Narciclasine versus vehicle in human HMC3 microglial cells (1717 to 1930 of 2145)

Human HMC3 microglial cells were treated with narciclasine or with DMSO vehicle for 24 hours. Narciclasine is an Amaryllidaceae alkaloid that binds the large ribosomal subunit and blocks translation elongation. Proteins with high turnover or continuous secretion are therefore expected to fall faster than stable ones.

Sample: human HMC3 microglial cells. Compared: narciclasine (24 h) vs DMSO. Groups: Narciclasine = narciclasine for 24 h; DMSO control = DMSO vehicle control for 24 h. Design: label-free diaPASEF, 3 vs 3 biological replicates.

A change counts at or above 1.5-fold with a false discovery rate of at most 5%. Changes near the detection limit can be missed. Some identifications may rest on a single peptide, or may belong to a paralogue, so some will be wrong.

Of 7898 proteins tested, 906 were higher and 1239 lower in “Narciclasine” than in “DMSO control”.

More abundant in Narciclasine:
HARS2, Histidine--tRNA ligase, mitochondrial — 1.5-fold, 3/3 agree
LCLAT1, Lysocardiolipin acyltransferase 1 — 1.5-fold, 3/3 agree
ATP5F1E/ATP5F1EP2, ATP synthase F(1) complex subunit epsilon, mitochondrial — 1.5-fold, 3/3 agree
ABCD3, ATP-binding cassette sub-family D member 3 — 1.5-fold, 3/3 agree
MTF2, Metal-response element-binding transcription factor 2 — 1.5-fold, 3/3 agree
PDCD1LG2, Programmed cell death 1 ligand 2 — 1.5-fold, 3/3 agree
HNRNPA3, Heterogeneous nuclear ribonucleoprotein A3 — 1.5-fold, 3/3 agree
MCCC1, Methylcrotonoyl-CoA carboxylase subunit alpha, mitochondrial — 1.5-fold, 3/3 agree
REPS1, RalBP1-associated Eps domain-containing protein 1 — 1.5-fold, 3/3 agree
COQ6, Ubiquinone biosynthesis monooxygenase COQ6, mitochondrial — 1.5-fold, 3/3 agree
YARS2, Tyrosine--tRNA ligase, mitochondrial — 1.5-fold, 3/3 agree
BCAT2, Branched-chain-amino-acid aminotransferase, mitochondrial — 1.5-fold, 3/3 agree
RNASET2, Ribonuclease T2 — 1.5-fold, 3/3 agree
NOP2, 28S rRNA (cytosine(4447)-C(5))-methyltransferase — 1.5-fold, 3/3 agree
RRP9, U3 small nucleolar RNA-interacting protein 2 — 1.5-fold, 3/3 agree
TOMM70, Mitochondrial import receptor subunit TOM70 — 1.5-fold, 3/3 agree
CEP57, Centrosomal protein of 57 kDa — 1.5-fold, 3/3 agree
COQ3, Ubiquinone biosynthesis O-methyltransferase, mitochondrial — 1.5-fold, 3/3 agree
PRKCSH, Glucosidase 2 subunit beta — 1.5-fold, 3/3 agree
HPCAL1/NCALD, Hippocalcin-like protein 1 — 1.5-fold, 3/3 agree
ISG20L2, Interferon-stimulated 20 kDa exonuclease-like 2 — 1.5-fold, 3/3 agree
PLGRKT, Plasminogen receptor (KT) — 1.5-fold, 3/3 agree
NUP88, Nuclear pore complex protein Nup88 — 1.5-fold, 3/3 agree
MRPS30, Large ribosomal subunit protein mL65 — 1.5-fold, 3/3 agree
ATP5MG, ATP synthase F(0) complex subunit g, mitochondrial — 1.5-fold, 3/3 agree
DPM3, Dolichol-phosphate mannosyltransferase subunit 3 — 1.5-fold, 3/3 agree
RRP8, Ribosomal RNA-processing protein 8 — 1.5-fold, 3/3 agree
TPX2, Targeting protein for Xklp2 — 1.5-fold, 3/3 agree
COA4, Cytochrome c oxidase assembly factor 4 homolog, mitochondrial — 1.5-fold, 3/3 agree
PHB2, Prohibitin-2 — 1.5-fold, 3/3 agree
KGD4, Alpha-ketoglutarate dehydrogenase component 4 — 1.5-fold, 3/3 agree
AUP1, Lipid droplet-regulating VLDL assembly factor AUP1 — 1.5-fold, 3/3 agree
CTDSP2, Carboxy-terminal domain RNA polymerase II polypeptide A small phosphatase 2 — 1.5-fold, 3/3 agree
MBD4, Methyl-CpG-binding domain protein 4 — 1.5-fold, 3/3 agree
RHOT2, Mitochondrial Rho GTPase 2 — 1.5-fold, 3/3 agree
ZBTB38, Zinc finger and BTB domain-containing protein 38 — 1.5-fold, 3/3 agree
ALKBH1, Nucleic acid dioxygenase ALKBH1 — 1.5-fold, 3/3 agree
GADD45GIP1, Large ribosomal subunit protein mL64 — 1.5-fold, 3/3 agree
SIPA1L1, Signal-induced proliferation-associated 1-like protein 1 — 1.5-fold, 3/3 agree
LLPH, Protein LLP homolog — 1.5-fold, 3/3 agree
TRNT1, CCA tRNA nucleotidyltransferase 1, mitochondrial — 1.5-fold, 3/3 agree
MAIP1, m-AAA protease-interacting protein 1, mitochondrial — 1.5-fold, 3/3 agree
GK, Glycerol kinase — 1.5-fold, 3/3 agree
SPIN3/SPIN1, Spindlin-3 — 1.5-fold, 3/3 agree
AIRIM, AFG2-interacting ribosome maturation factor — 1.5-fold, 3/3 agree
HNRNPAB, Heterogeneous nuclear ribonucleoprotein A/B — 1.5-fold, 3/3 agree
MRPS5, Small ribosomal subunit protein uS5m — 1.5-fold, 3/3 agree
NUP160, Nuclear pore complex protein Nup160 — 1.5-fold, 3/3 agree
RALY, RNA-binding protein Raly — 1.5-fold, 3/3 agree
PGRMC2, Membrane-associated progesterone receptor component 2 — 1.5-fold, 3/3 agree
RBM14, RNA-binding protein 14 — 1.5-fold, 3/3 agree
NOL11, Nucleolar protein 11 — 1.5-fold, 3/3 agree
ACADVL, Very long-chain specific acyl-CoA dehydrogenase, mitochondrial — 1.5-fold, 3/3 agree
STX2, Syntaxin-2 — 1.5-fold, 3/3 agree
RAB3D/RAB3B, Ras-related protein Rab-3D — 1.5-fold, 3/3 agree
NFIL3, Nuclear factor interleukin-3-regulated protein — 1.5-fold, 3/3 agree
TMEM245, Transmembrane protein 245 — 1.5-fold, 3/3 agree
HNRNPA1L2, Heterogeneous nuclear ribonucleoprotein A1-like 2 — 1.5-fold, 3/3 agree
ARL10, ADP-ribosylation factor-like protein 10 — 1.5-fold, 3/3 agree
CRAT, Carnitine O-acetyltransferase — 1.5-fold, 3/3 agree
SMPD4, Sphingomyelin phosphodiesterase 4 — 1.5-fold, 3/3 agree
PAK1IP1, p21-activated protein kinase-interacting protein 1 — 1.5-fold, 3/3 agree
SPCS1, Signal peptidase complex subunit 1 — 1.5-fold, 3/3 agree
MCM3AP, Germinal-center associated nuclear protein — 1.5-fold, 3/3 agree
WDR36, WD repeat-containing protein 36 — 1.5-fold, 3/3 agree
NDUFS8, NADH dehydrogenase [ubiquinone] iron-sulfur protein 8, mitochondrial — 1.5-fold, 3/3 agree

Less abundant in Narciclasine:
TRPT1, tRNA 2'-phosphotransferase 1 — 1.7-fold, 3/3 agree
NDFIP1, NEDD4 family-interacting protein 1 — 1.7-fold, 3/3 agree
LIMD1, LIM domain-containing protein 1 — 1.7-fold, 3/3 agree
MAD1L1, Mitotic spindle assembly checkpoint protein MAD1 — 1.7-fold, 3/3 agree
ROMO1, Reactive oxygen species modulator 1 — 1.7-fold, 3/3 agree
KNSTRN, Small kinetochore-associated protein — 1.7-fold, 3/3 agree
OBSL1, Obscurin-like protein 1 — 1.7-fold, 3/3 agree
TXNL4B, Thioredoxin-like protein 4B — 1.7-fold, 3/3 agree
APBB1/APBB2, Amyloid beta precursor protein binding family B member 1 — 1.7-fold, 3/3 agree
TRIM5, Tripartite motif-containing protein 5 — 1.7-fold, 3/3 agree
VPS16, Vacuolar protein sorting-associated protein 16 homolog — 1.7-fold, 3/3 agree
RPS6KA4, Ribosomal protein S6 kinase alpha-4 — 1.7-fold, 3/3 agree
STMN2, Stathmin-2 — 1.7-fold, 3/3 agree
HYPK, Huntingtin-interacting protein K — 1.7-fold, 3/3 agree
SEC23B, Protein transport protein Sec23B — 1.7-fold, 3/3 agree
SEZ6L2, Seizure 6-like protein 2 — 1.7-fold, 3/3 agree
HSP90AB1, Heat shock protein HSP 90-beta — 1.7-fold, 3/3 agree
VPS28, Vacuolar protein sorting-associated protein 28 homolog — 1.7-fold, 3/3 agree
NR3C1, Glucocorticoid receptor — 1.7-fold, 3/3 agree
PEX5, Peroxisomal targeting signal 1 receptor — 1.7-fold, 3/3 agree
DIS3, Exosome complex exonuclease RRP44 — 1.7-fold, 3/3 agree
ZFC3H1, Zinc finger C3H1 domain-containing protein — 1.7-fold, 3/3 agree
PLAA, Phospholipase A-2-activating protein — 1.7-fold, 3/3 agree
HABP4, Intracellular hyaluronan-binding protein 4 — 1.7-fold, 3/3 agree
COPG2/COPG1, Coatomer subunit gamma-2 — 1.7-fold, 3/3 agree
CORO7, Coronin-7 — 1.7-fold, 3/3 agree
HMG20B, SWI/SNF-related matrix-associated actin-dependent regulator of chromatin subfamily E member 1-related — 1.7-fold, 3/3 agree
AKT1, RAC-alpha serine/threonine-protein kinase — 1.7-fold, 3/3 agree
PXN, Paxillin — 1.7-fold, 3/3 agree
FANCI, Fanconi anemia group I protein — 1.7-fold, 3/3 agree
PRIM1, DNA primase small subunit — 1.7-fold, 3/3 agree
PPP6C, Serine/threonine-protein phosphatase 6 catalytic subunit — 1.7-fold, 3/3 agree
APBB2, Amyloid beta precursor protein binding family B member 2 — 1.7-fold, 3/3 agree
PREP, Prolyl endopeptidase — 1.7-fold, 3/3 agree
PSMC6, 26S proteasome regulatory subunit 10B — 1.7-fold, 3/3 agree
UBFD1, Ubiquitin domain-containing protein UBFD1 — 1.7-fold, 3/3 agree
UBXN1, UBX domain-containing protein 1 — 1.7-fold, 3/3 agree
LGALS3BP, Galectin-3-binding protein — 1.7-fold, 3/3 agree
ANXA1, Annexin A1 — 1.7-fold, 3/3 agree
BIRC6, Dual E2 ubiquitin-conjugating enzyme/E3 ubiquitin-protein ligase BIRC6 — 1.7-fold, 3/3 agree
MTCL2, Microtubule cross-linking factor 2 — 1.7-fold, 3/3 agree
UGDH, UDP-glucose 6-dehydrogenase — 1.7-fold, 3/3 agree
PRPS2/PRPS1, Ribose-phosphate pyrophosphokinase 2 — 1.7-fold, 3/3 agree
DYNC1LI2, Cytoplasmic dynein 1 light intermediate chain 2 — 1.7-fold, 3/3 agree
NDRG1, Protein NDRG1 — 1.7-fold, 3/3 agree
PSMD6, 26S proteasome non-ATPase regulatory subunit 6 — 1.7-fold, 3/3 agree
WDHD1, WD repeat and HMG-box DNA-binding protein 1 — 1.7-fold, 3/3 agree
NOSIP, Nitric oxide synthase-interacting protein — 1.7-fold, 3/3 agree
CHEK1, Serine/threonine-protein kinase Chk1 — 1.7-fold, 3/3 agree
ARHGAP35, Rho GTPase-activating protein 35 — 1.7-fold, 3/3 agree
PPP6R2, Serine/threonine-protein phosphatase 6 regulatory subunit 2 — 1.7-fold, 3/3 agree
PPM1G, Protein phosphatase 1G — 1.7-fold, 3/3 agree
WWTR1, WW domain-containing transcription regulator protein 1 — 1.6-fold, 3/3 agree
COPS8, COP9 signalosome complex subunit 8 — 1.6-fold, 3/3 agree
UROD, Uroporphyrinogen decarboxylase — 1.6-fold, 3/3 agree
SEC24C, Protein transport protein Sec24C — 1.6-fold, 3/3 agree
MARF1, Meiosis regulator and mRNA stability factor 1 — 1.6-fold, 3/3 agree
CARM1, Histone-arginine methyltransferase CARM1 — 1.6-fold, 3/3 agree
PIPSL/PSMD4, Putative PIP5K1A and PSMD4-like protein — 1.6-fold, 3/3 agree
COPG1, Coatomer subunit gamma-1 — 1.6-fold, 3/3 agree
DCTN1, Dynactin subunit 1 — 1.6-fold, 3/3 agree
FHIP2A, FHF complex subunit HOOK interacting protein 2A — 1.6-fold, 3/3 agree
ANTXR1, Anthrax toxin receptor 1 — 1.6-fold, 3/3 agree
PSMG4, Proteasome assembly chaperone 4 — 1.6-fold, 3/3 agree
IVNS1ABP, Influenza virus NS1A-binding protein — 1.6-fold, 3/3 agree
UBE2O, (E3-independent) E2 ubiquitin-conjugating enzyme — 1.6-fold, 3/3 agree
CEP85, Centrosomal protein of 85 kDa — 1.6-fold, 3/3 agree
LRP6, Low-density lipoprotein receptor-related protein 6 — 1.6-fold, 3/3 agree
PYGB, Glycogen phosphorylase, brain form — 1.6-fold, 3/3 agree
KMT2C, Histone-lysine N-methyltransferase 2C — 1.6-fold, 3/3 agree
DHX29, ATP-dependent RNA helicase DHX29 — 1.6-fold, 3/3 agree
CALCOCO2, Calcium-binding and coiled-coil domain-containing protein 2 — 1.6-fold, 3/3 agree
DSG2, Desmoglein-2 — 1.6-fold, 3/3 agree
S100A13, Protein S100-A13 — 1.6-fold, 3/3 agree
COPZ1, Coatomer subunit zeta-1 — 1.6-fold, 3/3 agree
TJP2, Tight junction protein 2 — 1.6-fold, 3/3 agree
COPB2, Coatomer subunit beta' — 1.6-fold, 3/3 agree
EFHD1, EF-hand domain-containing protein D1 — 1.6-fold, 3/3 agree
PPP6R3, Serine/threonine-protein phosphatase 6 regulatory subunit 3 — 1.6-fold, 3/3 agree
OPHN1, Oligophrenin-1 — 1.6-fold, 3/3 agree
PEG10, Retrotransposon-derived protein PEG10 — 1.6-fold, 3/3 agree
HERC4, Probable E3 ubiquitin-protein ligase HERC4 — 1.6-fold, 3/3 agree
ZC3HC1, Zinc finger C3HC-type protein 1 — 1.6-fold, 3/3 agree
CAST, Calpastatin — 1.6-fold, 3/3 agree
CMTR1, Cap-specific mRNA (nucleoside-2'-O-)-methyltransferase 1 — 1.6-fold, 3/3 agree
SET, Protein SET — 1.6-fold, 3/3 agree
RABL6, Rab-like protein 6 — 1.6-fold, 3/3 agree
NAE1, NEDD8-activating enzyme E1 regulatory subunit — 1.6-fold, 3/3 agree
MADD, MAP kinase-activating death domain protein — 1.6-fold, 3/3 agree
WRNIP1, ATPase WRNIP1 — 1.6-fold, 3/3 agree
COPS3, COP9 signalosome complex subunit 3 — 1.6-fold, 3/3 agree
WNK1, Serine/threonine-protein kinase WNK1 — 1.6-fold, 3/3 agree
DBNL, Drebrin-like protein — 1.6-fold, 3/3 agree
VPS4A, Vacuolar protein sorting-associated protein 4A — 1.6-fold, 3/3 agree
OXTR, Oxytocin receptor — 1.6-fold, 3/3 agree
MSH2, DNA mismatch repair protein Msh2 — 1.6-fold, 3/3 agree
RWDD1, RWD domain-containing protein 1 — 1.6-fold, 3/3 agree
DHX57, Putative ATP-dependent RNA helicase DHX57 — 1.6-fold, 3/3 agree
CAPNS1, Calpain small subunit 1 — 1.6-fold, 3/3 agree
TSPYL4, Testis-specific Y-encoded-like protein 4 — 1.6-fold, 3/3 agree
MDGA1, MAM domain-containing glycosylphosphatidylinositol anchor protein 1 — 1.6-fold, 3/3 agree
PSMB1, Proteasome subunit beta type-1 — 1.6-fold, 3/3 agree
ASCC2, Activating signal cointegrator 1 complex subunit 2 — 1.6-fold, 3/3 agree
DPP9, Dipeptidyl peptidase 9 — 1.6-fold, 3/3 agree
RPP14, Ribonuclease P protein subunit p14 — 1.6-fold, 3/3 agree
ADRM1, Proteasomal ubiquitin receptor ADRM1 — 1.6-fold, 3/3 agree
FADS3, Fatty acid desaturase 3 — 1.6-fold, 3/3 agree
USP16, Ubiquitin carboxyl-terminal hydrolase 16 — 1.6-fold, 3/3 agree
NLRC3, NLR family CARD domain-containing protein 3 — 1.6-fold, 3/3 agree
BLOC1S3, Biogenesis of lysosome-related organelles complex 1 subunit 3 — 1.6-fold, 3/3 agree
PCNA, Proliferating cell nuclear antigen — 1.6-fold, 3/3 agree
CCNH, Cyclin-H — 1.6-fold, 3/3 agree
GOLM1, Golgi membrane protein 1 — 1.6-fold, 3/3 agree
WNT5B, Protein Wnt-5b — 1.6-fold, 3/3 agree
PPP1R7, Protein phosphatase 1 regulatory subunit 7 — 1.6-fold, 3/3 agree
TBC1D22A, TBC1 domain family member 22A — 1.6-fold, 3/3 agree
GTF3C1, General transcription factor 3C polypeptide 1 — 1.6-fold, 3/3 agree
GALE, UDP-glucose 4-epimerase — 1.6-fold, 3/3 agree
PATZ1, POZ-, AT hook-, and zinc finger-containing protein 1 — 1.6-fold, 3/3 agree
COPE, Coatomer subunit epsilon — 1.6-fold, 3/3 agree
RBPMS, RNA-binding protein with multiple splicing — 1.6-fold, 3/3 agree
SORBS3, Vinexin — 1.6-fold, 3/3 agree
KIF1C/KIF1B, Kinesin-like protein KIF1C — 1.6-fold, 3/3 agree
PSMD1, 26S proteasome non-ATPase regulatory subunit 1 — 1.6-fold, 3/3 agree
COL7A1, Collagen alpha-1(VII) chain — 1.6-fold, 3/3 agree
ECPAS, Proteasome adapter and scaffold protein ECM29 — 1.6-fold, 3/3 agree
PDAP1, 28 kDa heat- and acid-stable phosphoprotein — 1.6-fold, 3/3 agree
ANKHD1, Ankyrin repeat and KH domain-containing protein 1 — 1.6-fold, 3/3 agree
ALS2, Alsin — 1.6-fold, 3/3 agree
HAUS1, HAUS augmin-like complex subunit 1 — 1.6-fold, 3/3 agree
ISYNA1, Inositol-3-phosphate synthase 1 — 1.6-fold, 3/3 agree
SEC23A, Protein transport protein Sec23A — 1.6-fold, 3/3 agree
GBE1, 1,4-alpha-glucan-branching enzyme — 1.6-fold, 3/3 agree
CLIP2, CAP-Gly domain-containing linker protein 2 — 1.6-fold, 3/3 agree
FBLIM1, Filamin-binding LIM protein 1 — 1.6-fold, 3/3 agree
TRIM25, E3 ubiquitin/ISG15 ligase TRIM25 — 1.6-fold, 3/3 agree
MAP7D1, MAP7 domain-containing protein 1 — 1.6-fold, 3/3 agree
SAV1, Protein salvador homolog 1 — 1.6-fold, 3/3 agree
RRM1, Ribonucleoside-diphosphate reductase large subunit — 1.6-fold, 3/3 agree
GSK3A/GSK3B, Glycogen synthase kinase-3 alpha — 1.6-fold, 3/3 agree
PIH1D1, PIH1 domain-containing protein 1 — 1.6-fold, 3/3 agree
PPP1R21, Protein phosphatase 1 regulatory subunit 21 — 1.6-fold, 3/3 agree
CCDC6, Coiled-coil domain-containing protein 6 — 1.6-fold, 3/3 agree
PIN1, Peptidyl-prolyl cis-trans isomerase NIMA-interacting 1 — 1.6-fold, 3/3 agree
MRTFB, Myocardin-related transcription factor B — 1.6-fold, 3/3 agree
TUBG1, Tubulin gamma-1 chain — 1.6-fold, 3/3 agree
PAM, Peptidyl-glycine alpha-amidating monooxygenase — 1.6-fold, 3/3 agree
THUMPD1, THUMP domain-containing protein 1 — 1.6-fold, 3/3 agree